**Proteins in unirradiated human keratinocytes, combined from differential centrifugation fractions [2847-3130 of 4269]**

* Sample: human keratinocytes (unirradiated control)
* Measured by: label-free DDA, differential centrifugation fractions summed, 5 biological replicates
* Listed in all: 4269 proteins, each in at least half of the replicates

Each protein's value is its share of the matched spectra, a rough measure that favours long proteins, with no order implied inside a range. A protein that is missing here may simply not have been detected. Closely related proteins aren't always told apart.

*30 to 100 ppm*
* ACSL1 Long-chain-fatty-acid--CoA ligase 1
* CFAP298 Cilia- and flagella-associated protein 298
* CORO7 Coronin-7
* DDR1 Epithelial discoidin domain-containing receptor 1
* EIF2B4 Translation initiation factor eIF2B subunit delta
* ELOVL1 Very long chain fatty acid elongase 1
* ENDOG Endonuclease G, mitochondrial
* FAM83F Protein FAM83F
* GLYR1 Cytokine-like nuclear factor N-PAC
* GTPBP1 GTP-binding protein 1
* HINT3 Adenosine 5'-monophosphoramidase HINT3
* HSPA2 Heat shock-related 70 kDa protein 2
* IMPDH1 Inosine-5'-monophosphate dehydrogenase 1
* LYAR Cell growth-regulating nucleolar protein
* MMS19 MMS19 nucleotide excision repair protein homolog
* MYD88 Myeloid differentiation primary response protein MyD88
* NDUFA11 NADH dehydrogenase [ubiquinone] 1 alpha subcomplex subunit 11
* NOP10 H/ACA ribonucleoprotein complex subunit 3
* NUDCD1 NudC domain-containing protein 1
* NUDCD3 NudC domain-containing protein 3
* PDCD11 Protein RRP5 homolog
* RAC2 Ras-related C3 botulinum toxin substrate 2
* SLC30A1 Proton-coupled zinc antiporter SLC30A1
* TBC1D15 TBC1 domain family member 15
* THOC3 THO complex subunit 3
* TMEM123 Porimin
* TMEM30B Cell cycle control protein 50B
* UBL4A Ubiquitin-like protein 4A
* UNC5C/UNC5B Netrin receptor UNC5C
* VSIR V-type immunoglobulin domain-containing suppressor of T-cell activation
* YY2/YY1/ZFP42 Transcription factor YY2

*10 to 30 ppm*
* AAMP Angio-associated migratory cell protein
* ABHD16A Phosphatidylserine lipase ABHD16A
* AGPAT2 1-acyl-sn-glycerol-3-phosphate acyltransferase beta
* ALG1 Chitobiosyldiphosphodolichol beta-mannosyltransferase
* AMOTL2 Angiomotin-like protein 2
* ANKZF1 tRNA endonuclease ANKZF1
* ANXA8L1 Annexin A8-like protein 1
* AOC1 Diamine oxidase [copper-containing]
* AP1M1 AP-1 complex subunit mu-1
* AP3M1 AP-3 complex subunit mu-1
* ARFGEF1 Brefeldin A-inhibited guanine nucleotide-exchange protein 1
* ARFRP1 ADP-ribosylation factor-related protein 1
* ARHGAP32 Rho GTPase-activating protein 32
* ARL15 ADP-ribosylation factor-like protein 15
* ARRDC1 Arrestin domain-containing protein 1
* ARVCF Splicing regulator ARVCF
* ASAH1 Acid ceramidase
* ATXN2 Ataxin-2
* BAZ1B Tyrosine-protein kinase BAZ1B
* BPNT2 Golgi-resident adenosine 3',5'-bisphosphate 3'-phosphatase
* C1orf198 Uncharacterized protein C1orf198
* CAB39 Calcium-binding protein 39
* CARS2 Probable cysteine--tRNA ligase, mitochondrial
* CBR4 3-oxoacyl-[acyl-carrier-protein] reductase
* CBX1 Chromobox protein homolog 1
* CCDC9 Coiled-coil domain-containing protein 9
* CDC123 Translation initiation factor eIF2 assembly protein
* CDC42BPG Serine/threonine-protein kinase MRCK gamma
* CDK12 Cyclin-dependent kinase 12
* CELSR2 Cadherin EGF LAG seven-pass G-type receptor 2
* CFL2 Cofilin-2
* CHMP3 Charged multivesicular body protein 3
* CHMP4A Charged multivesicular body protein 4a
* CHMP5 Charged multivesicular body protein 5
* CLN6 Ceroid-lipofuscinosis neuronal protein 6
* CMC2 COX assembly mitochondrial protein 2 homolog
* CNOT7 CCR4-NOT transcription complex subunit 7
* CNOT9 CCR4-NOT transcription complex subunit 9
* COG5 Conserved oligomeric Golgi complex subunit 5
* COG7 Conserved oligomeric Golgi complex subunit 7
* CPD Carboxypeptidase D
* CRLF3 Cytokine receptor-like factor 3
* CROCC Rootletin
* CST3 Cystatin-C
* CTCF Transcriptional repressor CTCF
* CUL4A Cullin-4A
* CYFIP2 Cytoplasmic FMR1-interacting protein 2
* CYP51A1 Lanosterol 14-alpha demethylase
* DBR1 Lariat debranching enzyme
* DDX24 ATP-dependent RNA helicase DDX24
* DDX50 ATP-dependent RNA helicase DDX50
* DDX54 ATP-dependent RNA helicase DDX54
* DHODH Dihydroorotate dehydrogenase (quinone), mitochondrial
* DIABLO Diablo IAP-binding mitochondrial protein
* DPF2 Zinc finger protein ubi-d4
* DPP9 Dipeptidyl peptidase 9
* DR1 Protein Dr1
* DUSP12 Dual specificity protein phosphatase 12
* DUSP3 Dual specificity protein phosphatase 3
* DYNLL2 Dynein light chain 2, cytoplasmic
* EFL1 Elongation factor-like GTPase 1
* EIF2D Eukaryotic translation initiation factor 2D
* EIF4G3 Eukaryotic translation initiation factor 4 gamma 3
* ELF1 ETS-related transcription factor Elf-1
* ELMO3 Engulfment and cell motility protein 3
* ELOA Elongin-A
* ELP2 Elongator complex protein 2
* ENOPH1 Enolase-phosphatase E1
* EPS8L1 Epidermal growth factor receptor kinase substrate 8-like protein 1
* ERGIC1 Endoplasmic reticulum-Golgi intermediate compartment protein 1
* ESF1 ESF1 homolog
* EXOSC3 Exosome complex component RRP40
* EXOSC5 Exosome complex component RRP46
* FNDC3A Fibronectin type-III domain-containing protein 3A
* FRK Tyrosine-protein kinase FRK
* FRMD6 FERM domain-containing protein 6
* GADD45GIP1 Large ribosomal subunit protein mL64
* GAK Cyclin-G-associated kinase
* GALM Galactose mutarotase
* GALNT5 Polypeptide N-acetylgalactosaminyltransferase 5
* GATAD2A Transcriptional repressor p66-alpha
* GBE1 1,4-alpha-glucan-branching enzyme
* GBP4 Guanylate-binding protein 4
* GBP6 Guanylate-binding protein 6
* GLRX Glutaredoxin-1
* GMPPB Mannose-1-phosphate guanylyltransferase catalytic subunit beta
* GNAI1 Guanine nucleotide-binding protein G(i) subunit alpha-1
* GNL1 Guanine nucleotide-binding protein-like 1
* GNL2 Nucleolar GTP-binding protein 2
* GOLGA7 Golgin subfamily A member 7
* GOLM1 Golgi membrane protein 1
* GON7 EKC/KEOPS complex subunit GON7
* GPX4 Phospholipid hydroperoxide glutathione peroxidase GPX4
* GSDME Gasdermin-E
* GYG1 Glycogenin-1
* HDDC3 Guanosine-3',5'-bis(diphosphate) 3'-pyrophosphohydrolase MESH1
* HEATR1 HEAT repeat-containing protein 1
* HECTD1 E3 ubiquitin-protein ligase HECTD1
* HNRNPLL Heterogeneous nuclear ribonucleoprotein L-like
* HOMER3 Homer protein homolog 3
* HS2ST1 Heparan sulfate 2-O-sulfotransferase 1
* HSP90AB4P Putative heat shock protein HSP 90-beta 4
* IFIT1 Antiviral innate immune response effector IFIT1
* IFITM1/IFITM3/IFITM2 Interferon-induced transmembrane protein 1
* IKBKG NF-kappa-B essential modulator
* INPP5K Inositol polyphosphate 5-phosphatase K
* IRF2BPL Probable E3 ubiquitin-protein ligase IRF2BPL
* IVD Isovaleryl-CoA dehydrogenase, mitochondrial
* JAG1 Protein jagged-1
* JUNB Transcription factor JunB
* KIAA2013 Uncharacterized protein KIAA2013
* KIF23 Kinesin-like protein KIF23
* KYAT3 Kynurenine--oxoglutarate transaminase 3
* LAMC2 Laminin subunit gamma-2
* LEMD2 LEM domain-containing protein 2
* LIG3 DNA ligase 3
* LPCAT1 Lysophosphatidylcholine acyltransferase 1
* LRP1 Prolow-density lipoprotein receptor-related protein 1
* LSM5 U6 snRNA-associated Sm-like protein LSm5
* LSM6 U6 snRNA-associated Sm-like protein LSm6
* LSS Lanosterol synthase
* LXN Latexin
* LZTFL1 Leucine zipper transcription factor-like protein 1
* MAIP1 m-AAA protease-interacting protein 1, mitochondrial
* MAPK15 Mitogen-activated protein kinase 15
* MARCHF5 E3 ubiquitin-protein ligase MARCHF5
* MEMO1 Protein MEMO1
* MFSD6 Major facilitator superfamily domain-containing protein 6
* MMAB Corrinoid adenosyltransferase MMAB
* MMTAG2 Multiple myeloma tumor-associated protein 2
* MRPL18 Large ribosomal subunit protein uL18m
* MRPL21 Large ribosomal subunit protein bL21m
* MRPL55 Large ribosomal subunit protein mL55
* MRPL9 Large ribosomal subunit protein bL9m
* MRPS21 Small ribosomal subunit protein bS21m
* MVK Mevalonate kinase
* MYCBP2 E3 ubiquitin-protein ligase MYCBP2
* NDC1 Nucleoporin NDC1
* NDUFB2 NADH dehydrogenase [ubiquinone] 1 beta subcomplex subunit 2, mitochondrial
* NDUFS4 NADH dehydrogenase [ubiquinone] iron-sulfur protein 4, mitochondrial
* NELFCD Negative elongation factor C/D
* NIF3L1 NIF3-like protein 1
* NOL3 Nucleolar protein 3
* NOL9 Polynucleotide 5'-hydroxyl-kinase NOL9
* NUB1 NEDD8 ultimate buster 1
* NUP210 Nuclear pore membrane glycoprotein 210
* NUP35 Nucleoporin NUP35
* OAS1 2'-5'-oligoadenylate synthase 1
* ORMDL2/ORMDL1 ORM1-like protein 2
* OSGEP tRNA N6-adenosine threonylcarbamoyltransferase
* OTUD4 OTU domain-containing protein 4
* OXCT1 Succinyl-CoA:3-ketoacid coenzyme A transferase 1, mitochondrial
* PAAF1 Proteasomal ATPase-associated factor 1
* PACS1 Phosphofurin acidic cluster sorting protein 1
* PAM16 Mitochondrial import inner membrane translocase subunit TIM16
* PAPOLA Poly(A) polymerase alpha
* PARD3 Partitioning defective 3 homolog
* PAXX Protein PAXX
* PCCB Propionyl-CoA carboxylase beta chain, mitochondrial
* PCLAF PCNA-associated factor
* PDE12 2',5'-phosphodiesterase 12
* PDF Peptide deformylase, mitochondrial
* PDRG1 p53 and DNA damage-regulated protein 1
* PGRMC2 Membrane-associated progesterone receptor component 2
* PIH1D1 PIH1 domain-containing protein 1
* PIK3C2A Phosphatidylinositol 4-phosphate 3-kinase C2 domain-containing subunit alpha
* PIP4P1/PIP4P2 Type 1 phosphatidylinositol 4,5-bisphosphate 4-phosphatase
* PISD Phosphatidylserine decarboxylase proenzyme, mitochondrial
* PITHD1 PITH domain-containing protein 1
* PLAA Phospholipase A-2-activating protein
* POFUT1 GDP-fucose protein O-fucosyltransferase 1
* POLA1 DNA polymerase alpha catalytic subunit
* POLD1 DNA polymerase delta catalytic subunit
* PON2 Serum paraoxonase/arylesterase 2
* PPAN Suppressor of SWI4 1 homolog
* PPAT Amidophosphoribosyltransferase
* PPP1R2/PPP1R2B Protein phosphatase inhibitor 2
* PPP6R1 Serine/threonine-protein phosphatase 6 regulatory subunit 1
* PRMT3 Protein arginine N-methyltransferase 3
* PRPSAP1 Phosphoribosyl pyrophosphate synthase-associated protein 1
* PSEN1/PSEN2 Presenilin-1
* PTPRA/PTPRE Receptor-type tyrosine-protein phosphatase alpha
* PUM3 Pumilio homolog 3
* PUS7 Pseudouridylate synthase 7 homolog
* PYCR2 Pyrroline-5-carboxylate reductase 2
* PYGO2 Pygopus homolog 2
* RAB11FIP5 Rab11 family-interacting protein 5
* RBM15 RNA-binding protein 15
* RBM47 RNA-binding protein 47
* REEP4 Receptor expression-enhancing protein 4
* RELB Transcription factor RelB
* RFC4 Replication factor C subunit 4
* RHBDF1 Inactive rhomboid protein 1
* RHOB Rho-related GTP-binding protein RhoB
* RING1/RNF2 E3 ubiquitin-protein ligase RING1
* RNF167 E3 ubiquitin-protein ligase RNF167
* RPUSD2 Pseudouridylate synthase RPUSD2
* RRP15 RRP15-like protein
* RSL24D1 Probable ribosome biogenesis protein RLP24
* SDAD1 Protein SDA1 homolog
* SELENOO Protein adenylyltransferase SelO, mitochondrial
* SH2D4A SH2 domain-containing protein 4A
* SLC1A3/SLC1A6 Excitatory amino acid transporter 1
* SLCO3A1 Solute carrier organic anion transporter family member 3A1
* SPART Spartin
* SPECC1L Cytospin-A
* SRSF4 Serine/arginine-rich splicing factor 4
* STAG2 Cohesin subunit SA-2
* STAMBP STAM-binding protein
* STAT2 Signal transducer and activator of transcription 2
* STX3 Syntaxin-3
* SUPV3L1 ATP-dependent RNA helicase SUPV3L1, mitochondrial
* SYNGR2 Synaptogyrin-2
* TANC1 Protein TANC1
* TAOK1 Serine/threonine-protein kinase TAO1
* TEX10 Testis-expressed protein 10
* TFB1M Dimethyladenosine transferase 1, mitochondrial
* THOC6 THO complex subunit 6
* THUMPD1 THUMP domain-containing protein 1
* TIMM29 Mitochondrial import inner membrane translocase subunit Tim29
* TMEM214 Transmembrane protein 214
* TMEM30A Cell cycle control protein 50A
* TP53I11 Tumor protein p53-inducible protein 11
* TPRG1L Tumor protein p63-regulated gene 1-like protein
* TPRKB EKC/KEOPS complex subunit TPRKB
* TRAF2 TNF receptor-associated factor 2
* TRAPPC3 Trafficking protein particle complex subunit 3
* TREX1 Three-prime repair exonuclease 1
* TRIM14 Tripartite motif-containing protein 14
* TSSC4 U5 small nuclear ribonucleoprotein TSSC4
* TTC27 Tetratricopeptide repeat protein 27
* UBE2O (E3-independent) E2 ubiquitin-conjugating enzyme
* UBE4A Ubiquitin conjugation factor E4 A
* UHRF1 E3 ubiquitin-protein ligase UHRF1
* UHRF2 E3 ubiquitin-protein ligase UHRF2
* UPF3B Regulator of nonsense transcripts 3B
* USP24 Ubiquitin carboxyl-terminal hydrolase 24
* USP47 Ubiquitin carboxyl-terminal hydrolase 47
* USP6NL USP6 N-terminal-like protein
* VPS37B Vacuolar protein sorting-associated protein 37B
* VPS4A Vacuolar protein sorting-associated protein 4A
* VPS53 Vacuolar protein sorting-associated protein 53 homolog
* VWA8 von Willebrand factor A domain-containing protein 8
* WDR3 WD repeat-containing protein 3
* WLS Protein wntless homolog
* YIPF4 Protein YIPF4
* ZC3HAV1L Zinc finger CCCH-type antiviral protein 1-like
* ZFR Zinc finger RNA-binding protein
* ZFYVE19 Abscission/NoCut checkpoint regulator
* ZGPAT Zinc finger CCCH-type with G patch domain-containing protein
* ZNF787 Zinc finger protein 787
* ZNRF1/ZNRF2 E3 ubiquitin-protein ligase ZNRF1
* ZRANB2 Zinc finger Ran-binding domain-containing protein 2